Git1, ARF GTPase-activating protein GIT1, Mus musculus (entries 1 to 188 of 377)

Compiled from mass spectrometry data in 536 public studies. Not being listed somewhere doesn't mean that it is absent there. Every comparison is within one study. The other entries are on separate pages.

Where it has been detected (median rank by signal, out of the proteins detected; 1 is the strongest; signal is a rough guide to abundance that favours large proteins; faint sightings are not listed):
• thalamus	no. 550 of 8800 (1 study)
• midbrain	no. 610 of 5100 (1 study)
• frontal cortex	no. 690 of 5400 (2 studies, 550 to 820)
• glomerular endothelial cells	no. 600 of 4000 (1 study)
• dentate gyrus	no. 600 of 3800 (2 studies, 550 to 650)
• cortical neurons (Mus musculus with West Nile virus)	no. 730 of 4800 (1 study)
• striatum	no. 740 of 4900 (10 studies, middle half 670 to 840)
• γδT17 cells	no. 850 of 6100 (1 study)
• hippocampus	no. 720 of 4100 (46 studies, middle half 570 to 1000)
• liver endothelial cells	no. 730 of 4100 (1 study)
• prefrontal cortex	no. 860 of 5600 (4 studies, 480 to 1300)
• olfactory bulb	no. 710 of 3600 (3 studies, 660 to 940)
• primary neurons	no. 1200 of 9200 (1 study)
• liver sinusoidal endothelial cells	no. 1000 of 6500 (1 study)
• brain	no. 930 of 4700 (44 studies, middle half 680 to 1100)
• cerebral cortex	no. 910 of 4400 (16 studies, middle half 620 to 1100)
• testis	no. 1000 of 5200 (9 studies, middle half 820 to 1700)
• cortico-hippocampal neurons	no. 890 of 3800 (1 study)
• lung tumor	no. 1100 of 5000 (2 studies, 650 to 1400)
• neocortex	no. 1100 of 5100 (1 study)
• osteoclasts	no. 900 of 3400 (1 study)
• hippocampal neurons	no. 1300 of 7300 (2 studies, 1200 to 1500)
• B16 cells	no. 1200 of 5600 (1 study)
• bEnd.3 cells	no. 1200 of 5300 (2 studies, 880 to 1400)
• cortical neurons	no. 1100 of 5200 (8 studies, middle half 850 to 1400)
• cerebral microvessels	no. 770 of 2300 (1 study)
• Hepa 1-6 cells	no. 1400 of 7800 (1 study)
• sciatic nerve	no. 1200 of 5500 (6 studies, 560 to 1800)
• forebrain	no. 1100 of 4700 (2 studies, 720 to 1500)
• kidney glomerulus	no. 1500 of 8800 (1 study)
• corpus callosum	no. 1200 of 5100 (2 studies, 950 to 1400)
• embryo head	no. 1500 of 7400 (1 study)
• medial prefrontal cortex	no. 850 of 2400 (1 study)
• cultured hippocampal neurons	no. 1200 of 4400 (1 study)
• hypothalamus	no. 1200 of 3900 (9 studies, middle half 1000 to 1300)
• spermatogonia	no. 1500 of 5900 (2 studies, 1400 to 1500)
• cortex	no. 1100 of 3400 (4 studies, 780 to 2200)
• glomeruli	no. 1900 of 9700 (1 study)
• cardiac endothelial cells	no. 920 of 2100 (1 study)
• motor cortex	no. 910 of 2100 (1 study)
• embryonic cerebral cortex	no. 1600 of 6200 (2 studies, 1400 to 1800)
• pancreatic islets	no. 1700 of 7200 (4 studies, 1200 to 2300)
• nucleus accumbens	no. 890 of 1900 (3 studies, 670 to 1000)
• brainstem	no. 1500 of 5000 (2 studies, 1400 to 1600)
• mixed forebrain culture	no. 1200 of 3300 (1 study)
• cardiac outflow tract	no. 1700 of 6200 (1 study)
• forebrain excitatory neurons	no. 1500 of 4700 (1 study)
• activated CD4+ T cells	no. 1500 of 4600 (2 studies, 1000 to 1900)
• round spermatids	no. 1700 of 6100 (2 studies, 1500 to 1900)
• mesangial cells	no. 1300 of 3500 (1 study)
• bone marrow monocytes	no. 1400 of 4100 (1 study)
• cerebellum	no. 1500 of 4500 (10 studies, middle half 1100 to 1700)
• hippocampal CA pyramidal cell layer	no. 1300 of 3800 (1 study)
• dorsal root ganglion	no. 2000 of 7900 (3 studies, 2000 to 2400)
• glomerulus	no. 1400 of 4200 (5 studies, 930 to 2100)
• astrocytes	no. 1800 of 6800 (2 studies, 970 to 2700)
• posterior presomitic mesoderm	no. 1900 of 7400 (1 study)
• spermatocytes	no. 1900 of 7000 (1 study)
• cortical astrocytes	no. 1800 of 6500 (1 study)
• anterior presomitic mesoderm	no. 2000 of 7500 (1 study)
• hippocampal slice culture	no. 960 of 1700 (1 study)
• IMG microglial cells	no. 2100 of 7700 (2 studies, 1400 to 2800)
• C2C12 cells	no. 1800 of 6100 (2 studies, 1700 to 2000)
• neural stem cells	no. 1500 of 4000 (3 studies, 1400 to 1500)
• Th17 cells	no. 1900 of 6000 (1 study)
• somites	no. 2100 of 7500 (1 study)
• lung	no. 1800 of 5400 (20 studies, middle half 1300 to 2100)
• subcutaneous adipose tissue	no. 2000 of 6200 (2 studies, 1700 to 2200)
• naive CD4+ T cells	no. 1600 of 4200 (2 studies, 1200 to 2000)
• muscle stem cells	no. 1900 of 5900 (2 studies, 1100 to 2800)
• immortalized bone marrow-derived macrophages	no. 1700 of 4400 (5 studies, 1600 to 2700)
• CGR8 cells	no. 2000 of 6000 (1 study)
• iKras PDAC cells	no. 1900 of 5100 (1 study)
• heart left ventricle	no. 1800 of 5000 (3 studies, 1700 to 2700)
• caudate putamen	no. 1000 of 1500 (1 study)
• induced regulatory T cells	no. 1600 of 3800 (1 study)
• tail tendon	no. 1300 of 2300 (1 study)
• intestine	no. 2300 of 7600 (3 studies, 2000 to 2800)
• peripheral nerve	no. 1400 of 2900 (1 study)
• thoracic aorta	no. 2400 of 7900 (1 study)
• gastruloids	no. 1900 of 5000 (1 study)
• dentate gyrus granule cell layer	no. 1700 of 3700 (1 study)
• intestinal crypts	no. 1700 of 3800 (2 studies, 1600 to 1700)
• visceral adipose tissue	no. 2200 of 6300 (2 studies, 2000 to 2400)
• inhibitory forebrain neurons	no. 1700 of 3800 (1 study)
• N9 microglia	no. 2200 of 6300 (1 study)
• stomach	no. 2400 of 7700 (3 studies, 2300 to 3100)
• gonadal white adipocytes	no. 2400 of 7600 (1 study)
• brain endothelial cells	no. 2100 of 5500 (3 studies, 840 to 2500)
• MH22a cells	no. 2200 of 6300 (1 study)
• cecal submucosal edema	no. 1300 of 2100 (1 study)
• skin fibroblasts	no. 2100 of 5400 (1 study)
• ovary	no. 2400 of 6900 (2 studies, 2000 to 2800)
• mini-oocytes	no. 2200 of 6000 (1 study)
• mast cells	no. 2400 of 6600 (1 study)
• NCU10K cells	no. 1800 of 3600 (1 study)
• retinal progenitor cells	no. 2000 of 4700 (1 study)
• colon	no. 2700 of 8200 (4 studies, 1800 to 3700)
• LLC cells	no. 2200 of 5500 (1 study)
• NSC-34 cells	no. 2400 of 6300 (1 study)
• bone marrow inflammatory monocytes	no. 2500 of 6700 (1 study)
• lung fibroblasts	no. 2600 of 7100 (1 study)
• pericytes	no. 2200 of 5000 (1 study)
• ventral tegmental area	no. 1800 of 3200 (1 study)
• spinal cord	no. 1800 of 3400 (4 studies, 1200 to 2100)
• CD8+ T cells	no. 2600 of 6900 (8 studies, middle half 2300 to 3100)
• BV-2 cells	no. 2400 of 6200 (3 studies, 1600 to 3700)
• alveolar type 2 cells	no. 1900 of 3700 (1 study)
• RAW264.7 cells	no. 2300 of 5300 (3 studies, 1100 to 2300)
• sperm	no. 1900 of 3800 (2 studies, 1700 to 2100)
• Ba/F3 cells	no. 2300 of 5300 (2 studies, 1700 to 2800)
• paw skin	no. 2600 of 6900 (2 studies, 2500 to 2800)
• blood progenitor cells	no. 2800 of 8300 (1 study)
• C2C12 myotubes	no. 2300 of 5400 (2 studies, 1400 to 3200)
• epididymal white adipose tissue	no. 2500 of 6200 (3 studies, 2400 to 3000)
• podocytes	no. 2400 of 5500 (2 studies, 1600 to 3200)
• B16-F10 cells	no. 2800 of 7400 (1 study)
• heart	no. 2100 of 4500 (15 studies, middle half 1700 to 2700)
• lung adenocarcinoma cells	no. 2400 of 5500 (1 study)
• neural progenitor cells	no. 2200 of 4600 (2 studies, 1500 to 2900)
• head	no. 2500 of 5800 (1 study)
• mIMCD-3 cells	no. 2300 of 5100 (2 studies, 1700 to 2900)
• circle of Willis	no. 2100 of 4000 (1 study)
• colon (Mus musculus with Citrobacter rodentium)	no. 2300 of 4700 (1 study)
• kidney	no. 2500 of 5800 (18 studies, middle half 2300 to 3100)
• lens	no. 1800 of 3000 (2 studies, 1600 to 2000)
• fibroblasts	no. 2600 of 6400 (2 studies, 2400 to 2900)
• cultured microglia	no. 2800 of 7000 (1 study)
• subcutaneous white adipose tissue	no. 2600 of 6100 (3 studies, 2600 to 2900)
• muscle-tendon junction	no. 2000 of 3400 (1 study)
• cecum	no. 2200 of 4200 (1 study)
• GT1-7 cells	no. 2100 of 3700 (1 study)
• spleen	no. 2900 of 7000 (10 studies, middle half 2500 to 3100)
• LM3 cells	no. 2600 of 5800 (1 study)
• MIN6 cells	no. 2600 of 5600 (2 studies, 1900 to 3300)
• tenocytes	no. 2700 of 6200 (1 study)
• immortalized macrophages	no. 2400 of 4900 (1 study)
• muscle	no. 2100 of 3500 (1 study)
• embryonic stem cells	no. 2500 of 5000 (21 studies, middle half 2200 to 2800)
• colon epithelium (Mus musculus with Citrobacter rodentium)	no. 2800 of 6300 (1 study)
• Purkinje cells	no. 1800 of 2600 (1 study)
• aorta	no. 2300 of 4400 (3 studies, 2100 to 2900)
• cardiomyocytes	no. 2700 of 5800 (2 studies, 2500 to 2900)
• BMA3.1A7 cells	no. 2600 of 5500 (1 study)
• cortical thymic epithelial cells	no. 1900 of 2900 (1 study)
• right atrium	no. 2600 of 5500 (2 studies, 1900 to 3400)
• forepaw	no. 2100 of 3500 (1 study)
• left atrium	no. 2600 of 5300 (2 studies, 1900 to 3300)
• brown adipose tissue	no. 2800 of 6000 (5 studies, 2500 to 4000)
• gonadal adipose tissue	no. 2900 of 6400 (1 study)
• skeletal muscle	no. 3000 of 6500 (3 studies, 2100 to 5600)
• pancreatic epithelial cells	no. 2700 of 5400 (1 study)
• ileum	no. 2900 of 6100 (1 study)
• hepatoma cells	no. 3400 of 8600 (1 study)
• thymus	no. 3300 of 7900 (2 studies, 2900 to 3600)
• CD4+ T cells	no. 3100 of 7100 (7 studies, 2300 to 4400)
• AML12 cells	no. 2800 of 5800 (2 studies, 2400 to 3200)
• cortical GFP-negative cells	no. 2100 of 3200 (1 study)
• Th2 cells	no. 3100 of 7200 (2 studies, 2000 to 4300)
• quadriceps muscle	no. 2400 of 4000 (1 study)
• MutuDC cells	no. 3000 of 6400 (1 study)
• proximal colon	no. 2900 of 5900 (1 study)
• late 2-cell embryo	no. 2700 of 5200 (2 studies, 2700 to 2800)
• activated B cells	no. 3400 of 7800 (2 studies, 3100 to 3600)
• retina	no. 2600 of 4600 (8 studies, middle half 2100 to 2800)
• blood myeloid cells	no. 3000 of 6000 (1 study)
• spinal cord macrophages	no. 3500 of 8400 (1 study)
• embryo	no. 2900 of 5400 (2 studies, 2700 to 3000)
• distal colon	no. 3000 of 6000 (1 study)
• neural retina	no. 3100 of 6200 (2 studies, 2600 to 3600)
• small intestine	no. 3100 of 6000 (2 studies, 2700 to 3400)
• NIH-3T3 cells	no. 3300 of 6800 (3 studies, 3100 to 3400)
• colon epithelial cells	no. 3300 of 6800 (3 studies, 2600 to 3600)
• cortical cultures	no. 2600 of 4200 (1 study)
• spinal cord neural stem cells	no. 2900 of 5400 (1 study)
• soleus muscle	no. 2800 of 4700 (2 studies, 2700 to 2800)
• oocytes	no. 2400 of 3700 (3 studies, 2300 to 2500)
• bone marrow-derived macrophages	no. 3200 of 6300 (6 studies, 2500 to 3700)
• E0771 cells	no. 3100 of 6000 (1 study)
• cortical cultures (Mus musculus with Human alphaherpesvirus 1)	no. 2600 of 4100 (1 study)
• lung neutrophils	no. 2500 of 3800 (1 study)
• cytotoxic T cells	no. 3300 of 6600 (5 studies, 3000 to 3500)
• lymph node T cells	no. 3400 of 7000 (1 study)
• small cell lung cancer cells	no. 3100 of 5700 (1 study)
• liver	no. 3300 of 6500 (20 studies, middle half 2600 to 4000)
• ML-1 cells	no. 3400 of 7000 (1 study)
• microglia	no. 3300 of 6300 (7 studies, 2300 to 4000)
• diaphragm	no. 3200 of 6100 (1 study)